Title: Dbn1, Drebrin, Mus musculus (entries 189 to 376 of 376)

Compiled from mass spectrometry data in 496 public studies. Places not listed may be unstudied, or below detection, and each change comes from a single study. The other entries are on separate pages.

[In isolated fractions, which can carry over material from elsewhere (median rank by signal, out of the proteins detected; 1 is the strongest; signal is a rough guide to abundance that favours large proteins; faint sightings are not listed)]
- hippocampus, cytosol | rank 170 of 7800 (1 study)
- neocortex, 80S ribosomes | rank 120 of 2200 (1 study)
- cerebral cortex, cytosol | rank 260 of 8200 (1 study)
- spinal cord, insoluble fraction | rank 200 of 3800 (1 study)
- cortical neuron soma, soma | rank 250 of 5800 (1 study)
- hippocampus, FACS-sorted mossy fiber synaptosomes | rank 170 of 2400 (1 study)
- cerebral cortex, synaptoneurosomes | rank 260 of 5500 (2 studies, 250 to 280)
- cortical neuron neurites, neurites | rank 250 of 4500 (1 study)
- cerebral cortex, synaptosomes | rank 300 of 6400 (2 studies, 270 to 340)
- cortical neurons, axons | rank 130 of 1100 (1 study)
- small intestinal epithelial cells, membranes | rank 310 of 6400 (1 study)
- striatum synaptosomes, synaptosomes | rank 210 of 2500 (1 study)
- cerebral cortex, synaptic fraction | rank 190 of 1700 (1 study)
- brain, synaptoneurosomes | rank 300 of 4300 (1 study)
- hippocampus, synaptosomes | rank 350 of 4800 (5 studies, 170 to 500)
- mesothelial cells, cytosol | rank 370 of 4200 (1 study)
- cortical neurons, membranes | rank 270 of 2100 (1 study)
- hippocampus, soluble fraction | rank 230 of 1500 (1 study)
- cortical cultures, culture medium | rank 310 of 2500 (1 study)
- embryonic tissues, ribosomes | rank 150 of 570 (1 study)
- neocortex, polysomes | rank 290 of 2000 (1 study)
- cortical cultures, culture medium (Mus musculus with Human alphaherpesvirus 1) | rank 360 of 2600 (1 study)
- mesothelial cells, membranes | rank 560 of 6000 (1 study)
- striatum, synaptosomes | rank 500 of 4300 (2 studies, 230 to 780)
- pancreas, soluble fraction | rank 500 of 4000 (1 study)
- hepatic stellate cells, membranes | rank 500 of 3900 (1 study)
- brain, synaptic vesicles | rank 450 of 3100 (1 study)
- hippocampus, P2 membrane fraction | rank 440 of 2900 (1 study)
- Neuro-2a cells, insoluble fraction | rank 240 of 800 (1 study)
- brain, membranes | rank 530 of 3900 (3 studies, 440 to 630)
- hippocampus, synaptic membranes | rank 460 of 2900 (1 study)
- synaptosomes | rank 470 of 3000 (1 study)
- C2C12 cells, nucleus | rank 680 of 5800 (1 study)
- inferior colliculus, synaptosome-enriched P2 fraction | rank 630 of 4700 (1 study)
- brain, mitochondria | rank 480 of 2700 (2 studies, 420 to 530)
- astrocytes, culture medium | rank 540 of 3400 (1 study)
- cerebellar neurons, axons | rank 330 of 1100 (1 study)
- tail tendon, soluble fraction | rank 510 of 2600 (1 study)
- brain, synaptosomes | rank 500 of 1800 (1 study)
- prefrontal cortex, synaptic membranes | rank 690 of 3100 (1 study)
- embryonic stem cells, nucleus | rank 930 of 4900 (2 studies, 340 to 1500)
- iKras PDAC cells, OOPS organic phase | rank 690 of 2600 (1 study)
- small intestinal epithelial cells, cytosol | rank 990 of 4900 (1 study)
- cerebellum, synaptic membranes | rank 800 of 3000 (1 study)
- primary myoblasts, cytoplasm | rank 1100 of 3800 (1 study)
- embryonic fibroblasts, membranes | rank 1100 of 3700 (1 study)
- kidney, nuclear extract | rank 1900 of 7200 (1 study)
- lung, nuclear extract | rank 2000 of 7400 (1 study)

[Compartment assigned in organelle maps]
- actin-binding proteins | cortical neurons

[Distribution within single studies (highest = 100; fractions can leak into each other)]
- mesangial cells 100, podocytes 6, glomerular endothelial cells 2
- brain 100, kidney 15, liver 9
- intestinal smooth muscle 100, intestinal villus 4
- cultured microglia 100, microglia 5
- hippocampus 100, cerebral cortex 95, cerebellum 43
- brain 100, kidney 18, liver 16
- brain 100, stomach 21, kidney 15, large intestine 12, down to liver 5
- dorsal spinal cord 100, dorsal root ganglion 77, sciatic nerve 66, paw skin 11
- hippocampus 100, frontal cortex 86, septum 81, olfactory bulb 71, down to cerebellum 40
- fractions of 4T1 cells: blebbisomes 100, large extracellular vesicles 76, small extracellular vesicles 33, 2800 g pellet 20, down to motile vesicles 11

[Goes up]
- trametinib plus nintedanib (7 days) vs untreated — secreted proteins in concentrated culture supernatant of mouse 9091 pancreatic cancer cells — 2.1-fold (n=3)
- Compound 27 Elovl1 inhibitor (5 days) vs vehicle — cytoplasmic fraction of bone marrow cells from INR leukemic mice co-cultured with bone marrow endothelial cells — 1.7-fold (n=3)
- Compound 27 Elovl1 inhibitor (7 days) vs vehicle — membrane fraction of bone marrow cells from INR leukemic mice co-cultured with bone marrow endothelial cells — 1.8-fold (n=3)
- high-fat diet vs normal chow diet — interscapular brown adipose tissue of mice — 1.8-fold (n=4)
- D-alpha-hydroxybutyrate vs control — activated CD8+ T cells isolated from spleen and lymph nodes of mice — quantified only in DAHB (n=3)
- neonatal vs normal-hearing adult — cochleae of male BALB/c mice vs cochleae of adult male BALB/c mice — quantified only in Neonate (n=3)
- DSS colitis day 80 vs healthy — decellularized extracellular matrix of colon from mice — 1.9-fold (n=5)
- 48 h of epiblast-like cell induction vs untreated — mouse embryonic stem cells (E14TG2a) differentiated towards epiblast-like cells — 11-fold (n=4)
- 72 h of epiblast-like cell induction vs untreated — mouse embryonic stem cells (E14TG2a) differentiated towards epiblast-like cells — 38-fold (n=4)
- serum/LIF steady state vs 2iL ground state — mouse E14Tg2a embryonic stem cells — quantified only in SL steady state (n=3)
- epiblast-like stem cells (72 h) vs 2iL ground state — mouse E14Tg2a embryonic stem cells — quantified only in EpiLSC (n=3)
- 2iL to serum/LIF for 3 days vs 2iL — mouse E14Tg2a embryonic stem cells — quantified only in SL day 3 (n=3)
- 2iL to serum/LIF for 7 days vs 2iL — mouse E14Tg2a embryonic stem cells — quantified only in SL day 7 (n=3)
- epiblast-like cells (48 h differentiation) vs naive embryonic stem cells, both wild type — epiblast-like cells differentiated for 48 h from mouse J1 embryonic stem cells vs naive mouse J1 embryonic stem cells cultured in 2i/LIF — 3.8-fold (n=3)
- 50 nM rapamycin (40 h) vs DMSO in control cells — mouse EPP2 pancreatic cancer cells with doxycycline-induced Cas9 — 1.7-fold (n=5)
- 50 nM rapamycin (40 h) vs DMSO in Ctu1 knockout cells — mouse EPP2 pancreatic cancer cells with doxycycline-induced Cas9 — 1.7-fold (n=5)
- 50 nM rapamycin (40 h) vs DMSO in Elp3 knockout cells — mouse EPP2 pancreatic cancer cells with doxycycline-induced Cas9 — 1.9-fold (n=5)
- 72 h vs 0 h — mouse embryonic stem cell-derived gastruloids — 1.6-fold (n=3)
- 96 h vs 0 h — mouse embryonic stem cell-derived gastruloids — 1.9-fold (n=3)
- 120 h vs 0 h — mouse embryonic stem cell-derived gastruloids — 3-fold (n=3)
- Bud23 knockout (Mck-Cre) vs Cre-negative littermate control — hearts of 26-day-old Bud23 fl/fl mice — quantified only in Bud23 knockout (n=3)
- AAV wild-type Rbm20 vs PBS, in wild-type mice — hearts of mice — 1.6-fold (n=4)
- high-fat diet-induced obesity vs chow-fed control — inguinal white adipose tissue of adult male C57BL/6J mice — 2.1-fold (n=5)
- unilateral ureteral obstruction vs sham operation — kidney of adult mice — 4.7-fold (n=5)
- CDAHFD vs regular chow — liver of mice — 1.7-fold (n=6)
- CCl4 vs olive oil control — liver of male C57BL/6 mice — 1.8-fold (n=3)
- hepatocyte Tsc1 knockout with RagA GTP vs wild type — livers of adult female mice after 24 h fasting — 1.6-fold (n=4)
- advanced NASH (fibrotic) vs normal — liver of mice — 2.6-fold (n=8)
- fast food-mimicking diet vs low-fat diet, both at 22 °C for 24 weeks — liver of adult male mice — 1.9-fold (n=6)
- high-fat diet vs normal chow diet — liver of mice — 2-fold (n=8)
- bleomycin-induced fibrosis at day 28 vs healthy day 0 — lung tissue of mice — 1.9-fold (n=4)
- bleomycin (21 days) vs PBS, in wild type — lung of adult C57BL/6J mice — 1.5-fold (n=3)
- p38a deletion (4-hydroxytamoxifen) vs ethanol vehicle — mouse mammary tumour cells with a conditional p38a (Mapk14) allele, SILAC-labelled cultures — 1.5-fold (n=7)
- IgE and IL-4 vs untreated — cultured primary mouse mast cells — 1.5-fold (n=4)
- Ndufs4 knockout vs non-targeting control — allograft tumors of mouse melanoma cells grown in C57BL/6 mice — 1.5-fold (n=4)
- tirapazamine-resistant subline (kept in 5 µM tirapazamine) vs parental line — mouse MH22a hepatoma cells — 1.4-fold (n=3)
- tetrathiomolybdate (48 h) vs untreated — mouse EO771.ML1 mammary tumour cells — 1.5-fold
- valinomycin vs vehicle — mouse NIH-3T3 fibroblasts — 2.8-fold (n=3)
- valinomycin with oleic acid vs valinomycin alone — mouse NIH-3T3 fibroblasts — 2.7-fold (n=3)
- postnatal day 15 vs day 10 — oocytes isolated from mouse ovaries — 35-fold (n=6)
- cerulein-induced acute pancreatitis vs sham — pancreas of mice — 1.7-fold (n=6)
- beta-cell Vps41 knockout vs floxed control — pancreatic islets of female mice — 2-fold (n=3)
- ERK inhibitor (24 h) vs DMSO — primary myoblasts isolated from mouse gastrocnemius muscle and expanded in culture — 2.1-fold (n=3)
- Pkp2 conditional knockout vs control — right ventricle of mice — 1.8-fold (n=5)
- high-fat diet, L-NAME and chronic hypoxia vs standard chow diet — right ventricle of adult mice — 2.4-fold (n=4)
- chronic hypoxia vs standard chow diet (normoxia) — right ventricle of adult mice — 2.8-fold (n=4)
- chronic hypoxia added to high-fat diet and L-NAME vs high-fat diet and L-NAME alone — right ventricle of adult mice — 2-fold (n=5)
- smooth muscle-specific LRP1 knockout vs wild type — superior mesenteric artery of 14-week-old mice — 2-fold (n=4)

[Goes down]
- 4 weeks vs 1 week of age — brain of C57BL/6J mice — 1.8-fold (n=9)
- 3 months vs 1 month old, wild type — crude synaptic vesicle fraction from brains of mice — 2.1-fold (n=3)
- Cstb knockout vs wild type — cerebellar synaptosomes of postnatal day 14 mice — 1.6-fold (n=5)
- day 3 vs day 0 of reprogramming, wild-type — mouse embryonic fibroblasts and early iPSC colonies during reprogramming with Yamanaka factors — 2.6-fold (n=3)
- day 3 vs day 0 of reprogramming, CYLD-deficient — mouse embryonic fibroblasts and early iPSC colonies during reprogramming with Yamanaka factors — 2.6-fold (n=3)
- Clpp knockout plus Lonp1 knockdown vs control — immortalized mouse embryonic fibroblasts — 1.6-fold (n=3)
- 2i + LIF medium vs serum + LIF medium — 46C mouse embryonic stem cells — 2.2-fold (n=2)
- day 4 neutrophils vs day 0 progenitors, control cells — neutrophils differentiated from mouse Hoxb8 cells for 4 days vs mouse Hoxb8 cell-derived progenitors, before differentiation — quantified only in d0 control (n=3)
- Kras G12D induction (doxycycline 24 h) vs uninduced — RNA-crosslinked protein interface fraction (OOPS) of mouse iKras pancreatic ductal adenocarcinoma cells — 1.8-fold (n=6)
- wild-type Citrobacter rodentium infection vs uninfected — intestinal epithelial cells isolated from the colon of mice — 1.4-fold (n=2)
- Foxn1 overexpression vs GFP control, both in hypoxia — cultured mouse keratinocytes co-cultured with dermal fibroblasts — 1.5-fold
- 4 weeks vs 1 week of age — kidney of C57BL/6J mice — 2.9-fold (n=10)
- postnatal day 1 vs embryonic day 15.5, wild type — whole lenses of postnatal day 1 C57BL/6J mice vs whole lenses of embryonic day 15.5 C57BL/6J mice — 1.3-fold (n=3)
- NPLC0393 vs no NPLC0393, both with CCl4 — liver of male C57BL/6 mice — 1.4-fold (n=3)
- lanifibranor (30 mg/kg, 21 days) vs vehicle — liver of female Lal-/- (lysosomal acid lipase-deficient) mice — 2-fold (n=4)
- cisplatin-treated alveolar lesions vs vehicle-treated central lesions — microdissected small cell lung cancer tumor areas from formalin-fixed lungs of RPF genetically engineered mice — 10-fold (n=3)
- Mettl9 knockout vs wild type — neural stem cells differentiated in culture from mouse E14 embryonic stem cells — 2.9-fold (n=3)
- 24 h 2D culture of primary hepatocytes vs whole liver — primary hepatocytes isolated from liver of adult male C57BL/6NTac mice and 2D-cultured vs liver of adult male C57BL/6NTac mice — 8.3-fold (n=8)
- imiquimod with vehicle gel vs vehicle gel only — back skin of adult mice — 2.6-fold (n=6)

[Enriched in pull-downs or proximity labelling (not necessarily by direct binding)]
- TH-Cre;Rosa26-TurboID biotinylated-protein pull-down vs wild-type without TurboID — streptavidin pull-downs from brainstem of adult mice — 3.8-fold (n=3)
- Twinkle-K320E-APEX2 vs empty vector — APEX2 proximity-labelling streptavidin pull-downs from mouse C2C12 myoblasts — quantified only in K320E-APEX2 (n=3)
- GFP-Eps8 pull-down vs GFP alone, both untreated — anti-GFP pull-downs from mouse CAD cells — quantified only in Eps8 untreated (n=5)
- alpha-adducin pull-down vs control IgG — co-immunoprecipitates from cultured mouse hippocampal neurons (DIV 20) — quantified only in adducin bait (n=2)
- Advillin-Cre TurboID vs Cre-negative control, both given biotin water — streptavidin pull-downs from L3-L5 dorsal root ganglia of adult mice fed biotin water — 4.9-fold (n=8)
- tagged Ago2 pull-down vs untagged control — anti-FLAG immunoprecipitates from mouse embryonic stem cells — 2.4-fold (n=3)
- HDAC6 pull-down in wild-type vs HDAC6 knockout cells, both treated with cytochalasin D — anti-HDAC6 pull-downs from mouse fibroblast cells — 5.7-fold (n=3)
- HDAC6 pull-down in wild-type vs HDAC6 knockout cells, both treated with MG132 — anti-HDAC6 pull-downs from mouse fibroblast cells — 43-fold (n=3)
- EGFP-Fis1 pull-down vs EGFP-OMP25 pull-down — anti-GFP pull-downs from mouse fibroblasts expressing EGFP-tagged bait — 5.5-fold (n=3)
- APEX2 labeling vs APEX2-negative control — streptavidin pull-downs from medial forebrain bundle of adult mice with APEX2 expressed in dopaminergic neurons — 2.2-fold (n=4)
- APEX2-CCNF biotinylation with biotin-phenol vs without biotin-phenol — streptavidin pull-downs from mouse N2a cells stably expressing myc-APEX2-CCNF — quantified only in with biotin-phenol (n=3)
- 3XFLAG-YAP pull-down vs 3XFLAG-Ruby pull-down — anti-FLAG pull-downs from conditionally immortalized mouse podocytes (hsMPs) expressing 3XFLAG-tagged protein — quantified only in YAP bait (n=5)
- 3XFLAG-TAZ pull-down vs 3XFLAG-Ruby pull-down — anti-FLAG pull-downs from conditionally immortalized mouse podocytes (hsMPs) expressing 3XFLAG-tagged protein — quantified only in TAZ bait (n=5)
- APEX2 labeling vs APEX2-negative control — streptavidin pull-downs from ventral midbrain of adult mice with APEX2 expressed in dopaminergic neurons — 24-fold (n=4)

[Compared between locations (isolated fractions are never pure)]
- MoVes vs large EVs — extracellular vesicles from mouse 4T1 breast cancer cells — 6.6-fold lower (n=3)
- MDVs vs parental mitochondria, PINK1 wild-type — Mus musculus brain — 7.5-fold lower (n=3)
- brain capillary fraction vs whole brain lysate — Mus musculus — 4.4-fold lower (n=4)
- isolated brain endothelial cells vs full brain tissue — Mus musculus — 45-fold lower (n=4)
- cerebellum vs hippocampus, males — Mus musculus synaptic membranes — 1.8-fold lower (n=4)
- cerebellum vs frontal cortex — Mus musculus — 2.1-fold lower (n=8)
- nuclear extract vs cytosolic fraction — fractions of E14 mouse embryonic stem cells — quantified only in Nuclear extract (n=2)
- BFP-positive vs reporter-negative cells — FACS-sorted cells from mouse embryonic stem cell-derived gastruloids — 19-fold lower (n=3)
- kidney vs brain — Mus musculus — 6.6-fold lower (n=2)
- kidney vs brain — Mus musculus — 5.7-fold lower (n=2)
- kidney vs liver, ZT4 — Mus musculus nuclear extract — 5.3-fold higher (n=3)
- kidney vs liver, ZT7 — Mus musculus nuclear extract — 5.4-fold higher (n=3)
- kidney vs liver, ZT10 — Mus musculus nuclear extract — 3.3-fold higher (n=3)
- liver vs brain — Mus musculus — 11-fold lower (n=2)
- liver vs brain — Mus musculus — 6.3-fold lower (n=2)
- lung vs liver, ZT7 — Mus musculus nuclear extract — 3.8-fold higher (n=3)
- lung vs liver, ZT10 — Mus musculus nuclear extract — 3.6-fold higher (n=3)
- mesangial cells vs endothelial cells — Mus musculus — 45-fold higher (n=5)
- tendon vs central muscle — soleus muscle of mice, dissected into parts — 4.7-fold higher (n=4)
- tendon vs muscle-tendon junction — soleus muscle of mice, dissected into parts — 3.9-fold higher (n=4)

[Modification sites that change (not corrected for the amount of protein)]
- S134 phosphorylation (Q9QXS6): HBSS starvation (1 h) vs fed DMEM, in ULK1-re-expressing cells — ULK1/ULK2 double knockout mouse embryonic fibroblasts — 1.8-fold higher (n=5)
- S142 phosphorylation (Q9QXS6): dexamethasone vs untreated, both insulin-stimulated — mouse 3T3-L1 adipocytes differentiated in culture — 3.8-fold lower (n=4)
- S142 phosphorylation (Q9QXS6): TNF vs untreated, both insulin-stimulated — mouse 3T3-L1 adipocytes differentiated in culture — 2.3-fold higher (n=4)
- S142 phosphorylation (Q9QXS6): dexamethasone vs untreated, both unstimulated — mouse 3T3-L1 adipocytes differentiated in culture — 3.5-fold lower (n=4)
- S142 phosphorylation (Q9QXS6): TNF vs untreated, both unstimulated — mouse 3T3-L1 adipocytes differentiated in culture — 2.2-fold higher (n=4)
- S142 phosphorylation (Q9QXS6): HBSS starvation (1 h) vs fed DMEM, in ULK1-re-expressing cells — ULK1/ULK2 double knockout mouse embryonic fibroblasts — 1.8-fold higher (n=5)
- S142 phosphorylation (Q9QXS6): pilocarpine-induced status epilepticus vs mock treatment, both 4 h after, diazepam given to both — hippocampus of adult male C57BL/6N mice — 1.4-fold lower (n=4)
- S142 phosphorylation (Q9QXS6): Fgfr2 lacking exon 18 overexpression vs GFP — mouse NMuMG mammary epithelial cells stably expressing the indicated construct — 1.9-fold higher (n=4)
- S241 phosphorylation (Q9QXS6): pilocarpine-induced status epilepticus vs mock treatment, both 4 h after, diazepam given to both — hippocampus of adult male C57BL/6N mice — 3.4-fold higher (n=4)
- S241 phosphorylation (Q9QXS6): pilocarpine-induced status epilepticus vs mock treatment, 4 h, both given diazepam — hippocampus of adult male C57BL/6N mice — 3.2-fold higher (n=4)
- S241 phosphorylation (Q9QXS6): pilocarpine-induced status epilepticus vs mock treatment, 24 h, both given diazepam — hippocampus of adult male C57BL/6N mice — 1.9-fold higher (n=4)
- S272 phosphorylation (Q9QXS6): human ULK1 re-expression vs vector control, both starved in HBSS — ULK1/ULK2 double knockout mouse embryonic fibroblasts — 4.2-fold higher (n=5)
- S274 phosphorylation (Q9QXS6): HBSS starvation (1 h) vs fed DMEM, in ULK1-re-expressing cells — ULK1/ULK2 double knockout mouse embryonic fibroblasts — 1.6-fold higher (n=5)
- S274 phosphorylation (Q9QXS6): pilocarpine-induced status epilepticus vs mock treatment, both 4 h after, diazepam given to both — hippocampus of adult male C57BL/6N mice — 1.7-fold higher (n=4)
- S307 phosphorylation (Q9QXS6): pilocarpine-induced status epilepticus vs mock treatment, both 4 h after, diazepam given to both — hippocampus of adult male C57BL/6N mice — 1.5-fold higher (n=4)
- S343 phosphorylation (Q9QXS6): pilocarpine-induced status epilepticus vs mock treatment, both 4 h after, diazepam given to both — hippocampus of adult male C57BL/6N mice — 1.4-fold higher (n=4)
- S344 phosphorylation (Q9QXS6): 32 °C vs 37 °C, both in 350 mOsm/l medium — quiescent primary lung fibroblasts from mice, grown to confluence in culture — 1.7-fold higher (n=2)
- S385 phosphorylation (Q9QXS6): dexamethasone vs untreated, both unstimulated — mouse 3T3-L1 adipocytes differentiated in culture — 4.2-fold lower (n=4)
- S385 phosphorylation (Q9QXS6): 72 h of epiblast-like cell induction vs untreated — mouse embryonic stem cells (E14TG2a) differentiated towards epiblast-like cells — quantified only in 72 h (n=4)
- S385 phosphorylation (Q9QXS6): 32 °C vs 37 °C, both in 350 mOsm/l medium — quiescent primary lung fibroblasts from mice, grown to confluence in culture — 1.6-fold higher (n=2)
- S387 phosphorylation (Q9QXS6): 32 °C vs 37 °C, both in 350 mOsm/l medium — quiescent primary lung fibroblasts from mice, grown to confluence in culture — 1.7-fold higher (n=2)
- T379 phosphorylation (Q9QXS6): 32 °C vs 37 °C, both in 350 mOsm/l medium — quiescent primary lung fibroblasts from mice, grown to confluence in culture — 1.6-fold higher (n=2)
- T383 phosphorylation (Q9QXS6): HBSS starvation (1 h) vs fed DMEM, in ULK1-re-expressing cells — ULK1/ULK2 double knockout mouse embryonic fibroblasts — 1.5-fold higher (n=5)
- T394 phosphorylation (Q9QXS6): HBSS starvation (1 h) vs fed DMEM, in ULK1-re-expressing cells — ULK1/ULK2 double knockout mouse embryonic fibroblasts — 2.3-fold lower (n=5)
- T394 phosphorylation (Q9QXS6): pilocarpine-induced status epilepticus vs mock treatment, both 4 h after, diazepam given to both — hippocampus of adult male C57BL/6N mice — 1.3-fold higher (n=4)
- T429 phosphorylation (Q9QXS6): pilocarpine-induced status epilepticus vs mock treatment, both 4 h after, diazepam given to both — hippocampus of adult male C57BL/6N mice — 1.3-fold higher (n=4)
- Y163 phosphotyrosine (Q9QXS6): Fgfr2 lacking exon 18 vs full-length Fgfr2 — mouse NMuMG mammary epithelial cells stably expressing the indicated construct — 1.9-fold higher (n=3)
- Y654 phosphotyrosine (Q9QXS6): Fgfr2 lacking exon 18 vs full-length Fgfr2 — mouse NMuMG mammary epithelial cells stably expressing the indicated construct — 4.4-fold higher (n=3)